## Odad1 (Outer dynein arm-docking complex subunit 1) in Mus musculus

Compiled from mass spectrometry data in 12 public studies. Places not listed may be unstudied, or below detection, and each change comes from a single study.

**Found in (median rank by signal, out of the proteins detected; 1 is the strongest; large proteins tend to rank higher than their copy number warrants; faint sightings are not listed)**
- sperm | no. 2100 of 4600 (2 studies, 1600 to 2700)
- lung | no. 3200 of 8000 (4 studies, 2600 to 5900)
- alveolar type 2 cells | no. 2300 of 3700 (1 study)
- cortical GFP-negative cells | no. 2900 of 4700 (1 study)
- astrocytes | no. 3800 of 6200 (1 study)
- round spermatids | no. 4200 of 7000 (1 study)
- forebrain | no. 4800 of 7600 (1 study)

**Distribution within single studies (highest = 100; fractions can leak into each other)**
- skeletal muscle 100, brain 58, lung 23

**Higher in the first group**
- early diplotene vs late pachytene spermatocytes [sorted male germ cells from mouse testis]: 1.8× (n=3)

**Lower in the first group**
- round spermatids vs late diplotene spermatocytes [sorted male germ cells from mouse testis]: 1.7× (n=3)
- Tmem232 knockout vs wild type [sperm from the cauda epididymis of 8-week-old male mice]: 4.5× (n=3)